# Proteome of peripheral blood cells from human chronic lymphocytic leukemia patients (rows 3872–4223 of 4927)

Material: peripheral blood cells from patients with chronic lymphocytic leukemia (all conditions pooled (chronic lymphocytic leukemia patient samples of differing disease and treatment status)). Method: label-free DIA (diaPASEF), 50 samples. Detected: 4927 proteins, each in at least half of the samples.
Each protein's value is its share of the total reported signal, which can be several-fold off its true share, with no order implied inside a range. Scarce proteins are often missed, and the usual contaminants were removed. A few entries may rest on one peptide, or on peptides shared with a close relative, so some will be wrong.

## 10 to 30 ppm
* AASDHPPT
* AATF
* ABRAXAS1
* ACAD10
* ACOX3
* ACTR5
* ACTR8
* ADAM28
* AGFG2
* AGPS
* AIF1
* AIM2
* AKAP12
* AKNA
* ALG6
* ALG9
* AMPD2
* ANKMY2
* ANKRD10
* APOL3
* ARID2
* ARMC1
* ARSA
* ASCC3
* ATG4B
* ATP6V1C1
* ATP6V1D
* ATP8A1
* BET1
* BMP2K
* BNIP2/ATCAY
* BRAT1
* BRIX1
* BTAF1
* BTN3A3
* C19orf47
* C8orf33
* CA2
* CABIN1
* CAMK1D
* CAMK2G
* CARD19
* CCDC134
* CCDC43
* CCNE2
* CCNL2
* CD3D
* CD59
* CD79A
* CD84
* CD9
* CDC26
* CDK12
* CDK5
* CELF1
* CEP170
* CERT1
* CHCHD6
* CHRAC1
* CIAO3
* CIC
* CLPX
* CNPY4
* CNST
* CNTROB
* COBLL1
* COG4
* COMMD10
* COPS7A
* CPVL
* CRAT
* DDA1
* DDX52
* DDX55
* DHX36
* DHX37
* DMD
* DNAJC2
* DNMT3A
* DNTTIP1
* DOP1B
* DPY19L1
* DPYD
* EIF1AD
* EIF4ENIF1
* EIPR1
* ELP1
* EMC3
* ERI1
* ERLIN1
* EXOC1
* EXOC5
* FAM120B
* FBXO4
* FCHSD2
* FCRL1
* FCSK
* FDFT1
* FHIP2A
* FMR1
* FUCA1
* FYB1
* GALK2
* GBF1
* GBP4
* GCLM
* GCSH
* GFER
* GID8
* GIMAP5
* GMEB1
* GMEB2
* GNL2
* GOPC
* GRAP2
* GTF2H3
* GTPBP3
* GTPBP6
* GUSB
* H1-0
* HACL1
* HDAC7
* HECA
* HK3
* HLA-F
* HMCES
* HMGN5
* HS1BP3
* HS2ST1
* IDNK
* IFIT5
* IGHG2
* ILVBL
* INO80
* INPP5K
* INPPL1
* INTS1
* INTS14
* INTS7
* IPO8
* IRF2BPL
* ITGB3
* KCNH7
* KCTD12
* KDM2B
* KDM8
* KDSR
* KIAA1143
* KIF13B
* KMT2B
* LCN2
* LENG8
* LLPH
* LMO7
* LRWD1
* LYRM4
* MAF1
* MAN2B2
* MAP2K5
* MAP3K2
* MAP3K5
* MAST3
* MBD3
* MDM1
* MED16
* MED17
* MED23
* MED8
* MEMO1
* METTL26
* MICAL3
* MINK1
* MLST8
* MNAT1
* MOCS3
* MPHOSPH10
* MRNIP
* MRPL14
* MRPL3
* MRPL32
* MRPL33
* MRPL42
* MRPL57
* MRPS30
* MRPS33
* MRPS9
* MSRA
* MTHFD1L
* MTM1
* MTMR1
* MTPAP
* MYO5A
* NCOA3
* NDUFAF7
* NEMF
* NFATC3
* NFKBIE
* NGDN
* NIPSNAP3A
* NLE1
* NOL6
* NRDC
* NSA2
* NUDCD3
* NVL
* OCIAD2
* OPTN
* ORC3
* ORMDL3
* OTUD4
* OXA1L
* OXLD1
* PALLD
* PAM16
* PARP12
* PARP14
* PAXBP1
* PCF11
* PDRG1
* PEX11B
* PEX19
* PHF14
* PHGDH
* PHKA2
* PHPT1
* PIAS1
* PIGS
* PIP4K2C
* PIP5K1C
* PITPNM2
* PKIG
* PLCB2
* PLCG1
* PLOD3
* PNPLA8
* POLD1
* POLD3
* POLDIP2
* POLR1E
* POLR3A
* POM121C
* POP7
* PPAN
* PPIP5K2
* PPP1R14B
* PRKACB
* PRKCA
* PRPF39
* PTPN18
* PUM2
* PUM3
* PXK
* QTRT2
* RAB24
* RALB
* RAP2B
* RASA2
* RB1
* RBFOX2/RBFOX1
* RELB
* RIOX1
* RMDN2
* RNF170
* RNF20
* RNGTT
* RPL39/RPL39P5
* RPS6KB1
* RPS6KB2
* RPUSD2
* RYBP
* SCAMP1
* SCFD2
* SCO2
* SCPEP1
* SEMA4A
* SENP7
* SERPINB10
* SIK3
* SIPA1L1
* SIPA1L3
* SIRT2
* SLC25A40
* SLC4A1AP
* SLX9
* SMG9
* SMN1
* SNX20
* SPAST
* SRA1
* SRBD1
* ST6GAL1
* STK38L
* SYNPR
* TAB1
* TAF4
* TAF7
* TAPT1
* TBX21
* TBXAS1
* TCF3
* TDP2
* TECPR1
* TESC
* TGFB1
* THOC7
* TIMM29
* TMED1
* TMEM167A
* TMEM184C
* TMEM201
* TMEM245
* TMEM30A
* TMX2
* TNFAIP8L2
* TOPBP1
* TRAPPC10
* TRAPPC12
* TRAPPC8
* TRIM26
* TRRAP
* TSC22D2
* TUBB4A
* TXLNA
* UBE2F
* UBE2G2
* UFSP2
* UGGT2
* UNC119B
* UNK
* UPF3B
* UQCC1
* USP28
* USP3
* VAMP7
* VPS26B
* VPS50
* VPS8
* WDR11
* WDR75
* XPNPEP3
* XRCC4
* YJU2
* ZFP91
* ZFY/ZFX
* ZNF143
* ZNF148
* ZNF280C
* ZNF512B
* ZNF592
* ZNF638
* ZNF687
* ZNRD2